Protein sprouty homolog 2 (Spry2), Mus musculus

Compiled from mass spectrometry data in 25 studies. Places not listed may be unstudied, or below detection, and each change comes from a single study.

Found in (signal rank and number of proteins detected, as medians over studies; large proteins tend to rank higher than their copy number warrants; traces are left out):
* pulmonary artery smooth muscle cells: #1300 of 2200 (1 study)
* cortical neurons: #3700 of 8600 (1 study)
* cortex: #4100 of 6700 (1 study)
* NIH-3T3 cells: #4100 of 6800 (1 study)
* cerebral cortex: #4300 of 7000 (3 studies, 3600 to 4800)
* brain: #4800 of 8400 (4 studies, 2000 to 6200)
* hippocampus: #4400 of 6800 (5 studies, 3100 to 4600)
* cerebellum: #4100 of 6000 (1 study)
* ML-1 cells: #4700 of 7000 (1 study)
* large intestine: #5000 of 7300 (1 study)
* striatum: #5500 of 8300 (2 studies, 5200 to 5800)

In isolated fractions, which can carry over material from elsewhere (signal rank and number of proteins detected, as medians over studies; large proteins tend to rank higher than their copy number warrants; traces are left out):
* B16-F1 cells, extracellular vesicles: #390 of 1500 (1 study)
* B16-F1R2 cells, extracellular vesicles: #440 of 1500 (1 study)

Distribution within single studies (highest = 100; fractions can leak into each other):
* brain 100, large intestine 42, lung 20

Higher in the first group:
* 8-cell embryo vs 4-cell embryo, in mouse oocytes and preimplantation embryos: quantified only in 8-cell (n=3)
* osmotic stress (sucrose 450 mosm/L, 24 h) vs control medium, both Bpgm knockdown, in mouse embryonic fibroblast (MEF) cells: quantified only in siBPGM osmotic (n=5)

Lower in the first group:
* day 3 vs day 0 of reprogramming, CYLD-deficient, in mouse embryonic fibroblasts and early iPSC colonies during reprogramming with Yamanaka factors: quantified only in KO day 0 (n=3)
* Ctu1 knockout vs control, both with 50 nM rapamycin, in mouse EPP2 pancreatic cancer cells with doxycycline-induced Cas9: 1.5× (n=5)
* IL-4 vs untreated, in cultured primary mouse mast cells: quantified only in untreated (n=4)
* IgE and IL-33 vs untreated, in cultured primary mouse mast cells: 5.1× (n=4)
* IL-4 and IL-33 vs untreated, in cultured primary mouse mast cells: 4.9× (n=4)
* IgE, IL-4 and IL-33 vs untreated, in cultured primary mouse mast cells: 4.9× (n=4)
* Ddx41 KI/KI knock-in vs wild type, in retina of mice: 1.6× (n=3)

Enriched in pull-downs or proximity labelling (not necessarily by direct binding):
* LysoTag lysosome IP vs mock IP, in anti-HA pull-downs from homozygous VPS35 D620N knock-in mouse embryonic fibroblasts: 6.4× (n=6)

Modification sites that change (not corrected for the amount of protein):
* S111 phosphorylation (UID126878): 1 Gy X-rays vs unirradiated, 5 min after irradiation, in mouse IB10 embryonic stem cells: 3.8× lower (n=6)
* S114 phosphorylation (UID126879): 1 Gy X-rays vs unirradiated, 5 min after irradiation, in mouse IB10 embryonic stem cells: 3.8× lower (n=6)
* T298 phosphorylation (Q9QXV8): TrkC D240A;D242A knock-in vs wild type, in cortex of 4-6 week-old mice: 1.3× higher (n=4)